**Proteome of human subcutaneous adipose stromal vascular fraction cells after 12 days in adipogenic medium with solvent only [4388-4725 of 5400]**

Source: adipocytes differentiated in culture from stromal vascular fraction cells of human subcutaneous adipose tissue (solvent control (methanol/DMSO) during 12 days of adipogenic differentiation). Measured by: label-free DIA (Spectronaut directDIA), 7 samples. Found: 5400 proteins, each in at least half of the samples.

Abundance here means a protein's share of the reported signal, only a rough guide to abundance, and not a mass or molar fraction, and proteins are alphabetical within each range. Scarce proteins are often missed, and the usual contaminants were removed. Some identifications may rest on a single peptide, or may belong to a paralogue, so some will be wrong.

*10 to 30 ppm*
ATPase family gene 2 protein homolog B (AFG2B) [Q9BVQ7]
Brefeldin A-inhibited guanine nucleotide-exchange protein 1 (ARFGEF1) [Q9Y6D6]
Phospholipid-transporting ATPase IG (ATP11C) [Q8NB49]
Serine hydrolase BPHL (BPHL) [Q86WA6]
Uncharacterized protein C12orf56 (C12orf56) [Q8IXR9]
Coiled-coil domain-containing protein 39 (CCDC39) [Q9UFE4]
Cdc42 effector protein 4 (CDC42EP4) [Q9H3Q1]
Cullin-1 (CUL1) [Q13616]
DnaJ homolog subfamily B member 2 (DNAJB2) [P25686]
Dipeptidyl peptidase 8 (DPP8) [Q6V1X1]
Fragile X messenger ribonucleoprotein 1 (FMR1) [Q06787]
Glycosylated lysosomal membrane protein (GLMP) [Q8WWB7]
Heparan sulfate 2-O-sulfotransferase 1 (HS2ST1) [Q7LGA3]
Kinesin-associated protein 3 (KIFAP3) [Q92845]
Leucine-rich repeat and calponin homology domain-containing protein 1 (LRCH1) [Q9Y2L9]
Myeloid leukemia factor 2 (MLF2) [Q15773]
Large ribosomal subunit protein mL39 (MRPL39) [Q9NYK5]
Small ribosomal subunit protein bS6m (MRPS6) [P82932]
Small ribosomal subunit protein uS9m (MRPS9) [P82933]
Metallothionein-2 (MT2A) [P02795]
5'-nucleotidase domain-containing protein 2 (NT5DC2) [Q9H857]
Protein N-terminal asparagine amidohydrolase (NTAN1) [Q96AB6]
Guanine nucleotide exchange factor for Rab-3A (RAB3IL1) [Q8TBN0]
Mitochondrial sodium/calcium exchanger protein (SLC8B1) [Q6J4K2]
Signal transducer and activator of transcription 5A (STAT5A) [P42229]
Syntaxin-18 (STX18) [Q9P2W9]
Synaptopodin (SYNPO) [Q8N3V7]
THO complex subunit 6 (THOC6) [Q86W42]
TRAF-type zinc finger domain-containing protein 1 (TRAFD1) [O14545]
Zinc finger FYVE domain-containing protein 1 (ZFYVE1) [Q9HBF4]

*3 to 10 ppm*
1-acylglycerol-3-phosphate O-acyltransferase ABHD5 (ABHD5) [Q8WTS1]
Actin-binding LIM protein 1 (ABLIM1) [O14639]
Acetyl-CoA carboxylase 2 (ACACB) [O00763]
Isobutyryl-CoA dehydrogenase, mitochondrial (ACAD8) [Q9UKU7]
Apoptotic chromatin condensation inducer in the nucleus (ACIN1) [Q9UKV3]
Arf-GAP with GTPase, ANK repeat and PH domain-containing protein 3 (AGAP3) [Q96P47]
1-acyl-sn-glycerol-3-phosphate acyltransferase gamma (AGPAT3) [Q9NRZ7]
Adenosylhomocysteinase 3 (AHCYL2) [Q96HN2]
Angiopoietin-related protein 4 (ANGPTL4) [Q9BY76]
Diamine oxidase [copper-containing] (AOC1) [P19801]
AP-4 complex subunit beta-1 (AP4B1) [Q9Y6B7]
AP-5 complex subunit beta-1 (AP5B1) [Q2VPB7]
Rho GTPase-activating protein 10 (ARHGAP10) [A1A4S6]
Rho GTPase-activating protein 12 (ARHGAP12) [Q8IWW6]
Rho GTPase-activating protein 26 (ARHGAP26) [Q9UNA1]
Rho GTPase-activating protein 6 (ARHGAP6) [O43182]
Rho guanine nucleotide exchange factor 11 (ARHGEF11) [O15085]
Arf-GAP with SH3 domain, ANK repeat and PH domain-containing protein 2 (ASAP2) [O43150]
Aspartoacylase (ASPA) [P45381]
Late secretory pathway protein AVL9 homolog (AVL9) [Q8NBF6]
Beta-1,4-galactosyltransferase 1 (B4GALT1) [P15291]
Beta-secretase 2 (BACE2) [Q9Y5Z0]
Bcl-2 homologous antagonist/killer (BAK1) [Q16611]
Basal cell adhesion molecule (BCAM) [P50895]
Breast cancer anti-estrogen resistance protein 1 (BCAR1) [P56945]
Branched-chain alpha-ketoacid dehydrogenase kinase (BCKDK) [O14874]
Apoptosis regulator Bcl-2 (BCL2) [P10415]
Protein bicaudal C homolog 1 (BICC1) [Q9H694]
Biogenesis of lysosome-related organelles complex 1 subunit 4 (BLOC1S4) [Q9NUP1]
Ribosome biogenesis protein BOP1 (BOP1) [Q14137]
Serine/threonine-protein kinase B-raf (BRAF) [P15056]
TATA-binding protein-associated factor 172 (BTAF1) [O14981]
Complement C1q subcomponent subunit C (C1QC) [P02747]
Uncharacterized protein C6orf47 (C6orf47) [O95873]
Calcium-binding and coiled-coil domain-containing protein 2 (CALCOCO2) [Q13137]
Calcium homeostasis modulator protein 2 (CALHM2) [Q9HA72]
Calcium/calmodulin-dependent protein kinase type 1 (CAMK1) [Q14012]
Caspase-1 (CASP1) [P29466]
Mitochondrial potassium channel (CCDC51) [Q96ER9]
Cyclin-H (CCNH) [P51946]
HLA class II histocompatibility antigen gamma chain (CD74) [P04233]
CD82 antigen (CD82) [P27701]
Cell division cycle protein 27 homolog (CDC27) [P30260]
Cyclin-dependent kinase 1 (CDK1) [P06493]
Cysteine dioxygenase type 1 (CDO1) [Q16878]
CCAAT/enhancer-binding protein beta (CEBPB) [P17676]
MICOS complex subunit MIC25 (CHCHD6) [Q9BRQ6]
Chromodomain-helicase-DNA-binding protein 1-like (CHD1L) [Q86WJ1]
Lipid scramblase CLPTM1L (CLPTM1L) [Q96KA5]
COX assembly mitochondrial protein 2 homolog (CMC2) [Q9NRP2]
Coordinator of PRMT5 and differentiation stimulator (COPRS) [Q9NQ92]
Coenzyme Q-binding protein COQ10 homolog B, mitochondrial (COQ10B) [Q9H8M1]
Ubiquinone biosynthesis protein COQ9, mitochondrial (COQ9) [O75208]
Carbamoyl-phosphate synthase [ammonia], mitochondrial (CPS1) [P31327]
Carboxypeptidase Z (CPZ) [Q66K79]
Protein CREG1 (CREG1) [O75629]
Cytochrome b-245 chaperone 1 (CYBC1) [Q9BQA9]
D-2-hydroxyglutarate dehydrogenase, mitochondrial (D2HGDH) [Q8N465]
Disheveled-associated activator of morphogenesis 2 (DAAM2) [Q86T65]
Diacylglycerol lipase-beta (DAGLB) [Q8NCG7]
mRNA-decapping enzyme 1A (DCP1A) [Q9NPI6]
DCN1-like protein 5 (DCUN1D5) [Q9BTE7]
ATP-dependent RNA helicase DDX19B (DDX19B) [Q9UMR2]
ATP-dependent RNA helicase DDX39A (DDX39A) [O00148]
ATP-dependent RNA helicase DDX50 (DDX50) [Q9BQ39]
Putative pre-mRNA-splicing factor ATP-dependent RNA helicase DHX32 (DHX32) [Q7L7V1]
Dickkopf-related protein 1 (DKK1) [O94907]
ATP synthase subunit s, mitochondrial (DMAC2L) [Q99766]
DnaJ homolog subfamily B member 12 (DNAJB12) [Q9NXW2]
Mitochondrial import inner membrane translocase subunit TIM14 (DNAJC19) [Q96DA6]
Deoxyribonuclease-1-like 1 (DNASE1L1) [P49184]
DNL-type zinc finger protein (DNLZ) [Q5SXM8]
Dynamin-1 (DNM1) [Q05193]
Dynamin-binding protein (DNMBP) [Q6XZF7]
DNA (cytosine-5)-methyltransferase 1 (DNMT1) [P26358]
Zinc finger protein ubi-d4 (DPF2) [Q92785]
Dihydropyrimidine dehydrogenase [NADP(+)] (DPYD) [Q12882]
Dynein light chain Tctex-type 3 (DYNLT3) [P51808]
Dual specificity tyrosine-phosphorylation-regulated kinase 1A (DYRK1A) [Q13627]
EH domain-binding protein 1-like protein 1 (EHBP1L1) [Q8N3D4]
ER membrane protein complex subunit 8 (EMC8) [O43402]
Exosome complex component RRP43 (EXOSC8) [Q96B26]
40-kDa huntingtin-associated protein (F8A1) [P23610]
Acyl-CoA (8-3)-desaturase (FADS1) [O60427]
Constitutive coactivator of peroxisome proliferator-activated receptor gamma (FAM120B) [Q96EK7]
Protein FAM177A1 (FAM177A1) [Q8N128]
F-box/LRR-repeat protein 20 (FBXL20) [Q96IG2]
F-box only protein 3 (FBXO3) [Q9UK99]
Ferredoxin-2, mitochondrial (FDX2) [Q6P4F2]
Fasciculation and elongation protein zeta-2 (FEZ2) [Q9UHY8]
FYVE, RhoGEF and PH domain-containing protein 4 (FGD4) [Q96M96]
Acidic fibroblast growth factor intracellular-binding protein (FIBP) [O43427]
Protein furry homolog-like (FRYL) [O94915]
N-acetylgalactosaminyltransferase 7 (GALNT7) [Q86SF2]
GRIP and coiled-coil domain-containing protein 2 (GCC2) [Q8IWJ2]
Gamma-glutamylaminecyclotransferase (GGACT) [Q9BVM4]
Geranylgeranyl pyrophosphate synthase (GGPS1) [O95749]
Glutaredoxin-1 (GLRX) [P35754]
Guanine nucleotide-binding protein G(I)/G(S)/G(O) subunit gamma-2 (GNG2) [P59768]
Dihydroxyacetone phosphate acyltransferase (GNPAT) [O15228]
Protein GPR107 (GPR107) [Q5VW38]
Golgi pH regulator A (GPR89A) [B7ZAQ6]
General transcription factor IIE subunit 1 (GTF2E1) [P29083]
General transcription factor 3C polypeptide 4 (GTF3C4) [Q9UKN8]
General transcription factor 3C polypeptide 5 (GTF3C5) [Q9Y5Q8]
Ferroxidase HEPHL1 (HEPHL1) [Q6MZM0]
Protein HEXIM1 (HEXIM1) [O94992]
Hypoxia-inducible factor 1-alpha inhibitor (HIF1AN) [Q9NWT6]
High mobility group nucleosome-binding domain-containing protein 4 (HMGN4) [O00479]
Histone PARylation factor 1 (HPF1) [Q9NWY4]
BLOC-2 complex member HPS6 (HPS6) [Q86YV9]
Heat shock protein HSP 90-alpha A2 (HSP90AA2P) [Q14568]
Putative heat shock protein HSP 90-alpha A4 (HSP90AA4P) [Q58FG1]
Intraflagellar transport protein 25 homolog (IFT25) [Q9Y547]
Integrator complex subunit 13 (INTS13) [Q9NVM9]
IQ motif and SEC7 domain-containing protein 1 (IQSEC1) [Q6DN90]
Interleukin-1 receptor-associated kinase 1 (IRAK1) [P51617]
Interferon regulatory factor 3 (IRF3) [Q14653]
Insulin receptor substrate 2 (IRS2) [Q9Y4H2]
T-cell immunomodulatory protein (ITFG1) [Q8TB96]
Integral membrane protein 2C (ITM2C) [Q9NQX7]
Inositol 1,4,5-trisphosphate receptor-interacting protein (ITPRIP) [Q8IWB1]
Lysine-specific demethylase 3B (KDM3B) [Q7LBC6]
LIM domain-containing protein 1 (LIMD1) [Q9UGP4]
LIX1-like protein (LIX1L) [Q8IVB5]
Lysosomal cobalamin transport escort protein LMBD1 (LMBRD1) [Q9NUN5]
Lon protease homolog 2, peroxisomal (LONP2) [Q86WA8]
Leucine-rich repeat and calponin homology domain-containing protein 4 (LRCH4) [O75427]
E3 ubiquitin-protein ligase LRSAM1 (LRSAM1) [Q6UWE0]
Protein LTV1 homolog (LTV1) [Q96GA3]
MAP kinase-activated protein kinase 2 (MAPKAPK2) [P49137]
Acyl-coenzyme A thioesterase MBLAC2 (MBLAC2) [Q68D91]
Mediator of RNA polymerase II transcription subunit 15 (MED15) [Q96RN5]
Myocyte-specific enhancer factor 2D (MEF2D) [Q14814]
E3 ubiquitin-protein ligase makorin-2 (MKRN2) [Q9H000]
Mixed lineage kinase domain-like protein (MLKL) [Q8NB16]
Mortality factor 4-like protein 2 (MORF4L2) [Q15014]
Mitochondrial pyruvate carrier 1 (MPC1) [Q9Y5U8]
Large ribosomal subunit protein uL1m (MRPL1) [Q9BYD6]
Large ribosomal subunit protein bL20m (MRPL20) [Q9BYC9]
Large ribosomal subunit protein mL53 (MRPL53) [Q96EL3]
Small ribosomal subunit protein bS16m (MRPS16) [Q9Y3D3]
Large ribosomal subunit protein mL65 (MRPS30) [Q9NP92]
Small ribosomal subunit protein uS5m (MRPS5) [P82675]
Ribosome-recycling factor, mitochondrial (MRRF) [Q96E11]
Myotubularin (MTM1) [Q13496]
Protein MTSS 2 (MTSS2) [Q765P7]
Metaxin-3 (MTX3) [Q5HYI7]
Mevalonate kinase (MVK) [Q03426]
Interferon-induced GTP-binding protein Mx2 (MX2) [P20592]
Myosin-2 (MYH2) [Q9UKX2]
N-alpha-acetyltransferase 30 (NAA30) [Q147X3]
Condensin complex subunit 1 (NCAPD2) [Q15021]
Neutrophil cytosol factor 2 (NCF2) [P19878]
Neutrophil cytosol factor 4 (NCF4) [Q15080]
Nuclear receptor corepressor 2 (NCOR2) [Q9Y618]
Protein NDRG2 (NDRG2) [Q9UN36]
Protein arginine methyltransferase NDUFAF7, mitochondrial (NDUFAF7) [Q7L592]
NADH dehydrogenase [ubiquinone] iron-sulfur protein 6, mitochondrial (NDUFS6) [O75380]
Negative elongation factor B (NELFB) [Q8WX92]
Neurofascin (NFASC) [O94856]
NHL repeat-containing protein 3 (NHLRC3) [Q5JS37]
Nucleolar complex protein 3 homolog (NOC3L) [Q8WTT2]
Nucleolar protein 9 (NOP9) [Q86U38]
Nuclear receptor-binding protein 2 (NRBP2) [Q9NSY0]
Iron-sulfur cluster transfer protein NUBPL (NUBPL) [Q8TB37]
Nucleoporin p58/p45 (NUP58) [Q9BVL2]
Nuclear pore complex protein Nup88 (NUP88) [Q99567]
Obscurin-like protein 1 (OBSL1) [O75147]
Inositol polyphosphate 5-phosphatase OCRL (OCRL) [Q01968]
Deubiquitinase OTUD6B (OTUD6B) [Q8N6M0]
OTU domain-containing protein 7B (OTUD7B) [Q6GQQ9]
Transmembrane prolyl 4-hydroxylase (P4HTM) [Q9NXG6]
Palmdelphin (PALMD) [Q9NP74]
Protein PALS1 (PALS1) [Q8N3R9]
Partitioning defective 3 homolog (PARD3) [Q8TEW0]
Poly(rC)-binding protein 3 (PCBP3) [P57721]
Protocadherin gamma-B5 (PCDHGB5) [Q9Y5G0]
PCI domain-containing protein 2 (PCID2) [Q5JVF3]
Dual 3',5'-cyclic-AMP and -GMP phosphodiesterase 11A (PDE11A) [Q9HCR9]
Dual specificity calcium/calmodulin-dependent 3',5'-cyclic nucleotide phosphodiesterase 1C (PDE1C) [Q14123]
High affinity cAMP-specific and IBMX-insensitive 3',5'-cyclic phosphodiesterase 8A (PDE8A) [O60658]
Peroxisomal membrane protein PEX16 (PEX16) [Q9Y5Y5]
Phosphorylated adapter RNA export protein (PHAX) [Q9H814]
Phosphoinositide-3-kinase-interacting protein 1 (PIK3IP1) [Q96FE7]
Phosphatidylinositol 3-kinase regulatory subunit alpha (PIK3R1) [P27986]
Phosphatidylserine decarboxylase proenzyme, mitochondrial (PISD) [Q9UG56]
Pyruvate kinase PKLR (PKLR) [P30613]
Perilipin-1 (PLIN1) [O60240]
Plexin-A4 (PLXNA4) [Q9HCM2]
Phosphomannomutase 1 (PMM1) [Q92871]
Bifunctional polynucleotide phosphatase/kinase (PNKP) [Q96T60]
Protein phosphatase 1 regulatory subunit 3D (PPP1R3D) [O95685]
Serine/threonine-protein phosphatase 2A catalytic subunit alpha isoform (PPP2CA) [P67775]
Prolyl endopeptidase-like (PREPL) [Q4J6C6]
cAMP-dependent protein kinase type II-beta regulatory subunit (PRKAR2B) [P31323]
Proteasome activator complex subunit 4 (PSME4) [Q14997]
Proteasome assembly chaperone 2 (PSMG2) [Q969U7]
Protein-tyrosine kinase 2-beta (PTK2B) [Q14289]
Rab11 family-interacting protein 2 (RAB11FIP2) [Q7L804]
Ras-related protein Rab-7L1 (RAB29) [O14966]
Ras-related protein Rap-2c (RAP2C) [Q9Y3L5]
Ras-interacting protein 1 (RASIP1) [Q5U651]
Pre-mRNA-splicing factor RBM22 (RBM22) [Q9NW64]
RNA-binding protein 5 (RBM5) [P52756]
RNA-binding motif, single-stranded-interacting protein 2 (RBMS2) [Q15434]
Recombining binding protein suppressor of hairless (RBPJ) [Q06330]
Receptor expression-enhancing protein 6 (REEP6) [Q96HR9]
Reticulophagy regulator 2 (RETREG2) [Q8NC44]
Replication factor C subunit 2 (RFC2) [P35250]
Replication factor C subunit 5 (RFC5) [P40937]
Regucalcin (RGN) [Q15493]
Rho-related BTB domain-containing protein 3 (RHOBTB3) [O94955]
Ribonuclease H2 subunit A (RNASEH2A) [O75792]
E3 ubiquitin-protein ligase RNF13 (RNF13) [O43567]
E3 ubiquitin-protein ligase RNF149 (RNF149) [Q8NC42]
E3 ubiquitin-protein ligase BRE1B (RNF40) [O75150]
Ribose-5-phosphate isomerase (RPIA) [P49247]
Ribonuclease P protein subunit p25 (RPP25) [Q9BUL9]
Ribonucleoside-diphosphate reductase subunit M2 (RRM2) [P31350]
Ribosomal RNA processing protein 1 homolog B (RRP1B) [Q14684]
Sphingosine 1-phosphate receptor 2 (S1PR2) [O95136]
SAP30-binding protein (SAP30BP) [Q9UHR5]
Myotubularin-related protein 13 (SBF2) [Q86WG5]
Protein SCO2 homolog, mitochondrial (SCO2) [O43819]
Secernin-2 (SCRN2) [Q96FV2]
Protein SDA1 homolog (SDAD1) [Q9NVU7]
Syndecan-1 (SDC1) [P18827]
Nucleoporin SEH1 (SEH1L) [Q96EE3]
Semaphorin-7A (SEMA7A) [O75326]
Protein SERAC1 (SERAC1) [Q96JX3]
Splicing factor 3B subunit 5 (SF3B5) [Q9BWJ5]
Secreted frizzled-related protein 4 (SFRP4) [Q6FHJ7]
Vesicle transport protein SFT2C (SFT2D3) [Q587I9]
Sedoheptulokinase (SHPK) [Q9UHJ6]
NAD-dependent protein deacylase sirtuin-5, mitochondrial (SIRT5) [Q9NXA8]
Excitatory amino acid transporter 1 (SLC1A3) [P43003]
Mitochondrial ornithine transporter 1 (SLC25A15) [Q9Y619]
Pendrin (SLC26A4) [O43511]
Zinc transporter SLC39A7 (SLC39A7) [Q92504]
SWI/SNF-related matrix-associated actin-dependent regulator of chromatin subfamily A containing DEAD/H box 1 (SMARCAD1) [Q9H4L7]
Nonsense-mediated mRNA decay factor SMG8 (SMG8) [Q8ND04]
Survival of motor neuron-related-splicing factor 30 (SMNDC1) [O75940]
SPARC-related modular calcium-binding protein 2 (SMOC2) [Q9H3U7]
Sorting nexin-33 (SNX33) [Q8WV41]
Spermatogenesis-associated protein 20 (SPATA20) [Q8TB22]
Splicing regulatory glutamine/lysine-rich protein 1 (SREK1) [Q8WXA9]
SLIT-ROBO Rho GTPase-activating protein 2 (SRGAP2) [O75044]
Sushi repeat-containing protein SRPX (SRPX) [P78539]
RNA polymerase II subunit A C-terminal domain phosphatase SSU72 (SSU72) [Q9NP77]
Cohesin subunit SA-2 (STAG2) [Q8N3U4]
STEAP1 protein (STEAP1) [Q9UHE8]
Syntaxin-2 (STX2) [P32856]
Syntaxin-binding protein 2 (STXBP2) [Q15833]
SURP and G-patch domain-containing protein 2 (SUGP2) [Q8IX01]
Synapse-associated protein 1 (SYAP1) [Q96A49]
Symplekin (SYMPK) [Q92797]
Nesprin-3 (SYNE3) [Q6ZMZ3]
Synaptotagmin-like protein 2 (SYTL2) [Q9HCH5]
Translational activator of cytochrome c oxidase 1 (TACO1) [Q9BSH4]
Threonine--tRNA ligase, mitochondrial (TARS2) [Q9BW92]
TBC1 domain family member 20 (TBC1D20) [Q96BZ9]
TBC1 domain family member 22A (TBC1D22A) [Q8WUA7]
TBC1 domain family member 2B (TBC1D2B) [Q9UPU7]
TBC1 domain family member 4 (TBC1D4) [O60343]
Thromboxane-A synthase (TBXAS1) [P24557]
Transforming growth factor-beta receptor-associated protein 1 (TGFBRAP1) [Q8WUH2]
Mitochondrial import inner membrane translocase subunit Tim23 (TIMM23) [O14925]
Metalloproteinase inhibitor 2 (TIMP2) [P16035]
Toll-like receptor 3 (TLR3) [O15455]
Transmembrane and coiled-coil domain-containing protein 3 (TMCO3) [Q6UWJ1]
Transmembrane protein 135 (TMEM135) [Q86UB9]
Transmembrane protein 237 (TMEM237) [Q96Q45]
TNFAIP3-interacting protein 2 (TNIP2) [Q8NFZ5]
Trinucleotide repeat-containing gene 6B protein (TNRC6B) [Q9UPQ9]
Tubulin polymerization-promoting protein family member 3 (TPPP3) [Q9BW30]
Trafficking protein particle complex subunit 6B (TRAPPC6B) [Q86SZ2]
Trafficking protein particle complex subunit 9 (TRAPPC9) [Q96Q05]
Three-prime repair exonuclease 1 (TREX1) [Q9NSU2]
Tripartite motif-containing protein 16 (TRIM16) [O95361]
TSC22 domain family protein 2 (TSC22D2) [O75157]
tRNA-splicing endonuclease subunit Sen15 (TSEN15) [Q8WW01]
Tetraspanin-6 (TSPAN6) [O43657]
Pre-rRNA-processing protein TSR2 homolog (TSR2) [Q969E8]
Tetratricopeptide repeat protein 7B (TTC7B) [Q86TV6]
TELO2-interacting protein 1 homolog (TTI1) [O43156]
NEDD8-conjugating enzyme UBE2F (UBE2F) [Q969M7]
Ubiquitin-conjugating enzyme E2 G2 (UBE2G2) [P60604]
Ubiquitin-like protein 7 (UBL7) [Q96S82]
Unhealthy ribosome biogenesis protein 2 homolog (URB2) [Q14146]
Vacuolar ATPase assembly protein VMA12 (VMA12) [Q8N511]
Vacuolar protein sorting-associated protein 26C (VPS26C) [O14972]
Vacuolar protein sorting-associated protein 37A (VPS37A) [Q8NEZ2]
Tryptophan--tRNA ligase, mitochondrial (WARS2) [Q9UGM6]
pre-mRNA 3' end processing protein WDR33 (WDR33) [Q9C0J8]
WD repeat-containing protein 36 (WDR36) [Q8NI36]
WD repeat-containing protein 43 (WDR43) [Q15061]
WD repeat-containing protein 47 (WDR47) [O94967]
WD repeat-containing protein 7 (WDR7) [Q9Y4E6]
WD repeat-containing protein 81 (WDR81) [Q562E7]
WD repeat-containing protein 82 (WDR82) [Q6UXN9]
Protein wntless homolog (WLS) [Q5T9L3]
Pre-mRNA-splicing regulator WTAP (WTAP) [Q15007]
Zinc finger CCCH domain-containing protein 11A (ZC3H11A) [O75152]
Palmitoyltransferase ZDHHC20 (ZDHHC20) [Q5W0Z9]
Zinc finger E-box-binding homeobox 2 (ZEB2) [O60315]
Zinc finger protein 592 (ZNF592) [Q92610]
E3 ubiquitin-protein ligase ZNF598 (ZNF598) [Q86UK7]